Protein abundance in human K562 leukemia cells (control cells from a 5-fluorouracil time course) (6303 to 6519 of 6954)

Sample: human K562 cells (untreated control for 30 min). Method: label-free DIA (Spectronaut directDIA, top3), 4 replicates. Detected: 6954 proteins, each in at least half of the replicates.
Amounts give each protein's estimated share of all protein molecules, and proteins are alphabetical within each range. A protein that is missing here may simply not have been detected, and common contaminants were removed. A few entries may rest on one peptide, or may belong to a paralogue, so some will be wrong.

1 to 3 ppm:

| gene name | protein |
| --- | --- |
| ABHD3 | Phospholipase ABHD3 |
| ABHD4 | (Lyso)-N-acylphosphatidylethanolamine lipase |
| ACD | Adrenocortical dysplasia protein homolog |
| AHNAK2 | Protein AHNAK2 |
| ALAS1 | 5-aminolevulinate synthase, non-specific, mitochondrial |
| AMD1 | S-adenosylmethionine decarboxylase proenzyme |
| ANGEL2 | Protein angel homolog 2 |
| ANK3 | Ankyrin-3 |
| ANKRD11 | Ankyrin repeat domain-containing protein 11 |
| AP3S2 | AP-3 complex subunit sigma-2 |
| AP5S1 | AP-5 complex subunit sigma-1 |
| APAF1 | Apoptotic protease-activating factor 1 |
| ARHGAP11A | Rho GTPase-activating protein 11A |
| ARHGEF10 | Rho guanine nucleotide exchange factor 10 |
| ARL14EP | ARL14 effector protein |
| ARL4A | ADP-ribosylation factor-like protein 4A |
| ASAP1 | Arf-GAP with SH3 domain, ANK repeat and PH domain-containing protein 1 |
| ATP23 | Mitochondrial inner membrane protease ATP23 homolog |
| BOD1L2/BOD1 | Biorientation of chromosomes in cell division protein 1-like 2 |
| BTBD1 | BTB/POZ domain-containing protein 1 |
| BTBD2 | BTB/POZ domain-containing protein 2 |
| BTD | Biotinidase |
| C1GALT1C1 | C1GALT1-specific chaperone 1 |
| C2CD2 | C2 domain-containing protein 2 |
| C3orf33 | Protein C3orf33 |
| C9orf40 | Uncharacterized protein C9orf40 |
| CAMK1 | Calcium/calmodulin-dependent protein kinase type 1 |
| CASP8AP2 | CASP8-associated protein 2 |
| CBX4 | E3 SUMO-protein ligase CBX4 |
| CCDC117 | Coiled-coil domain-containing protein 117 |
| CCDC141 | Coiled-coil domain-containing protein 141 |
| CCDC28B | Coiled-coil domain-containing protein 28B |
| CCDC77 | Coiled-coil domain-containing protein 77 |
| CCDC8 | Coiled-coil domain-containing protein 8 |
| CCP110 | Centriolar coiled-coil protein of 110 kDa |
| CCPG1 | Cell cycle progression protein 1 |
| CENPA | Histone H3-like centromeric protein A |
| CENPI | Centromere protein I |
| CES2 | Cocaine esterase |
| CFAP410 | Cilia- and flagella-associated protein 410 |
| CHD9 | Chromodomain-helicase-DNA-binding protein 9 |
| CHSY1 | Chondroitin sulfate synthase 1 |
| CIC | Protein capicua homolog |
| COCH | Cochlin |
| COTL1 | Coactosin-like protein |
| CPA1/CPB1 | Carboxypeptidase A1 |
| CRTC2 | CREB-regulated transcription coactivator 2 |
| CTSV | Cathepsin L2 |
| DDX3Y | ATP-dependent RNA helicase DDX3Y |
| DGKQ | Diacylglycerol kinase theta |
| DGUOK | Deoxyguanosine kinase, mitochondrial |
| DHDDS | Dehydrodolichyl diphosphate synthase complex subunit DHDDS |
| DHX32 | Putative pre-mRNA-splicing factor ATP-dependent RNA helicase DHX32 |
| DLG2 | Disks large homolog 2 |
| DNAJB14 | DnaJ homolog subfamily B member 14 |
| DTL | Denticleless protein homolog |
| DTWD1 | tRNA-uridine aminocarboxypropyltransferase 1 |
| DYNC2I1 | Cytoplasmic dynein 2 intermediate chain 1 |
| EAF1 | ELL-associated factor 1 |
| EBAG9 | Receptor-binding cancer antigen expressed on SiSo cells |
| ECM1 | Extracellular matrix protein 1 |
| ECT2 | Protein ECT2 |
| ELMO2 | Engulfment and cell motility protein 2 |
| EMILIN2 | EMILIN-2 |
| EPAS1 | Endothelial PAS domain-containing protein 1 |
| EPB41L1 | Band 4.1-like protein 1 |
| EPC2 | Enhancer of polycomb homolog 2 |
| EPCAM | Epithelial cell adhesion molecule |
| EVL | Ena/VASP-like protein |
| FAM204A | Protein FAM204A |
| FBRS | Probable fibrosin-1 |
| FBXO11 | F-box only protein 11 |
| FBXO45 | F-box/SPRY domain-containing protein 1 |
| FBXW8 | F-box/WD repeat-containing protein 8 |
| FCHO1 | F-BAR domain only protein 1 |
| FOXJ3 | Forkhead box protein J3 |
| FOXP4 | Forkhead box protein P4 |
| GABARAP | Gamma-aminobutyric acid receptor-associated protein |
| GEN1 | Flap endonuclease GEN homolog 1 |
| GRAMD4 | GRAM domain-containing protein 4 |
| H2AX | Histone H2AX |
| HPS5 | BLOC-2 complex member HPS5 |
| HSCB | Iron-sulfur cluster co-chaperone protein HscB |
| IFRD1 | Interferon-related developmental regulator 1 |
| ING5 | Inhibitor of growth protein 5 |
| INO80 | Chromatin-remodeling ATPase INO80 |
| INTS6L | Integrator complex subunit 6-like |
| ITPKA | Inositol-trisphosphate 3-kinase A |
| ITPRIP | Inositol 1,4,5-trisphosphate receptor-interacting protein |
| KATNAL1 | Katanin p60 ATPase-containing subunit A-like 1 |
| KHNYN | Protein KHNYN |
| KLF1 | Krueppel-like factor 1 |
| KLHDC8B | Kelch domain-containing protein 8B |
| KLHL12 | Kelch-like protein 12 |
| KLHL29 | Kelch-like protein 29 |
| KMT5A | N-lysine methyltransferase KMT5A |
| KRIT1 | Krev interaction trapped protein 1 |
| L1RE1 | LINE-1 retrotransposable element ORF1 protein |
| LANCL3 | LanC-like protein 3 |
| LARP1B | La-related protein 1B |
| LONRF2 | LON peptidase N-terminal domain and RING finger protein 2 |
| LRP5 | Low-density lipoprotein receptor-related protein 5 |
| LRRC14 | Leucine-rich repeat-containing protein 14 |
| MAN2A1 | Alpha-mannosidase 2 |
| MANBAL | Protein MANBAL |
| MAP2K3 | Dual specificity mitogen-activated protein kinase kinase 3 |
| MCL1 | Induced myeloid leukemia cell differentiation protein Mcl-1 |
| MCOLN2 | Mucolipin-2 |
| MED11 | Mediator of RNA polymerase II transcription subunit 11 |
| MED21 | Mediator of RNA polymerase II transcription subunit 21 |
| MED7 | Mediator of RNA polymerase II transcription subunit 7 |
| MKRN3 | E3 ubiquitin-protein ligase makorin-3 |
| MLLT10 | Protein AF-10 |
| MLX | Max-like protein X |
| MOB1A | MOB kinase activator 1A |
| MPV17 | Mitochondrial inner membrane protein Mpv17 |
| MRPL33 | Large ribosomal subunit protein bL33m |
| MT-CO1 | Cytochrome c oxidase subunit 1 |
| MTCL2 | Microtubule cross-linking factor 2 |
| MTTP | Microsomal triglyceride transfer protein large subunit |
| MUL1 | Mitochondrial ubiquitin ligase activator of NFKB 1 |
| MYBL2 | Myb-related protein B |
| MZT2B | Mitotic-spindle organizing protein 2B |
| NAAA | N-acylethanolamine-hydrolyzing acid amidase |
| NACC2 | Nucleus accumbens-associated protein 2 |
| NAXD | ATP-dependent (S)-NAD(P)H-hydrate dehydratase |
| NCAM2 | Neural cell adhesion molecule 2 |
| NCOA2 | Nuclear receptor coactivator 2 |
| NCOA3 | Nuclear receptor coactivator 3 |
| NDUFV3 | NADH dehydrogenase [ubiquinone] flavoprotein 3, mitochondrial |
| NEU3 | Sialidase-3 |
| OR6K3 | Olfactory receptor 6K3 |
| PAAT | ATPase PAAT |
| PAN3 | PAN2-PAN3 deadenylation complex subunit PAN3 |
| PARP14 | Protein mono-ADP-ribosyltransferase PARP14 |
| PGAM2 | Phosphoglycerate mutase 2 |
| PLCL1 | Inactive phospholipase C-like protein 1 |
| POMGNT1 | Protein O-linked-mannose beta-1,2-N-acetylglucosaminyltransferase 1 |
| PON2 | Serum paraoxonase/arylesterase 2 |
| PPP1R12C | Protein phosphatase 1 regulatory subunit 12C |
| PRDM10 | PR domain zinc finger protein 10 |
| PRUNE2 | Protein prune homolog 2 |
| PSMB10 | Proteasome subunit beta type-10 |
| PYURF | Protein preY, mitochondrial |
| QSER1 | Glutamine and serine-rich protein 1 |
| RAD17 | Cell cycle checkpoint protein RAD17 |
| RAD51D | DNA repair protein RAD51 homolog 4 |
| RAD54B | DNA repair and recombination protein RAD54B |
| RALGPS2 | Ras-specific guanine nucleotide-releasing factor RalGPS2 |
| RASA3 | Ras GTPase-activating protein 3 |
| RBBP9 | Serine hydrolase RBBP9 |
| RELCH | RAB11-binding protein RELCH |
| RHOBTB3 | Rho-related BTB domain-containing protein 3 |
| RIC1 | Guanine nucleotide exchange factor subunit RIC1 |
| RLIG1 | RNA ligase 1 |
| RMI1 | RecQ-mediated genome instability protein 1 |
| RNF113B | RING finger protein 113B |
| RNF122 | RING finger protein 122 |
| RNF187 | E3 ubiquitin-protein ligase RNF187 |
| RNF220 | E3 ubiquitin-protein ligase RNF220 |
| RNF25 | E3 ubiquitin-protein ligase RNF25 |
| RPS6KC1 | Ribosomal protein S6 kinase delta-1 |
| RSRC1 | Serine/Arginine-related protein 53 |
| SETD1B | Histone-lysine N-methyltransferase SETD1B |
| SETMAR | Histone-lysine N-methyltransferase SETMAR |
| SGSH | N-sulphoglucosamine sulphohydrolase |
| SHKBP1 | SH3KBP1-binding protein 1 |
| SHQ1 | Protein SHQ1 homolog |
| SIK3 | Serine/threonine-protein kinase SIK3 |
| SIKE1 | Suppressor of IKBKE 1 |
| SLC25A26 | Mitochondrial S-adenosylmethionine carrier protein |
| SLC35A1 | CMP-sialic acid transporter |
| SLC38A10 | Solute carrier family 38 member 10 |
| SLC41A3 | Solute carrier family 41 member 3 |
| SLC52A2 | Solute carrier family 52, riboflavin transporter, member 2 |
| SLC7A6 | Y+L amino acid transporter 2 |
| SMDT1 | Essential MCU regulator, mitochondrial |
| SP2 | Transcription factor Sp2 |
| SPECC1 | Cytospin-B |
| SPHK1 | Sphingosine kinase 1 |
| SPOP | Speckle-type POZ protein |
| SRSF8 | Serine/arginine-rich splicing factor 8 |
| SUV39H1 | Histone-lysine N-methyltransferase SUV39H1 |
| SYNC | Syncoilin |
| TAB2 | TGF-beta-activated kinase 1 and MAP3K7-binding protein 2 |
| TADA3 | Transcriptional adapter 3 |
| TANK | TRAF family member-associated NF-kappa-B activator |
| TGOLN2 | Trans-Golgi network integral membrane protein 2 |
| TIFA | TRAF-interacting protein with FHA domain-containing protein A |
| TM2D2 | TM2 domain-containing protein 2 |
| TMEM161B | Transmembrane protein 161B |
| TMEM87A | Transmembrane protein 87A |
| TMEM9B | Transmembrane protein 9B |
| TMLHE | Trimethyllysine dioxygenase, mitochondrial |
| TPPP3 | Tubulin polymerization-promoting protein family member 3 |
| TRAM2 | Translocating chain-associated membrane protein 2 |
| TRIM41 | E3 ubiquitin-protein ligase TRIM41 |
| TRIM47 | E3 ubiquitin-protein ligase TRIM47 |
| TRMT13 | tRNA:m(4)X modification enzyme TRM13 homolog |
| TROAP | Tastin |
| TTC7B | Tetratricopeptide repeat protein 7B |
| TXNDC16 | Thioredoxin domain-containing protein 16 |
| UEVLD | Ubiquitin-conjugating enzyme E2 variant 3 |
| USP54 | Ubiquitin carboxyl-terminal hydrolase 54 |
| UXS1 | UDP-glucuronic acid decarboxylase 1 |
| WIPI1 | WD repeat domain phosphoinositide-interacting protein 1 |
| ZBTB21 | Zinc finger and BTB domain-containing protein 21 |
| ZBTB34 | Zinc finger and BTB domain-containing protein 34 |
| ZBTB7A | Zinc finger and BTB domain-containing protein 7A |
| ZCCHC7 | Zinc finger CCHC domain-containing protein 7 |
| ZCRB1 | Zinc finger CCHC-type and RNA-binding motif-containing protein 1 |
| ZDHHC5 | Palmitoyltransferase ZDHHC5 |
| ZMYM1 | Zinc finger MYM-type protein 1 |
| ZNF146 | Zinc finger protein OZF |
| ZNF184 | Zinc finger protein 184 |
| ZNF292 | Zinc finger protein 292 |
| ZNF574 | Zinc finger protein 574 |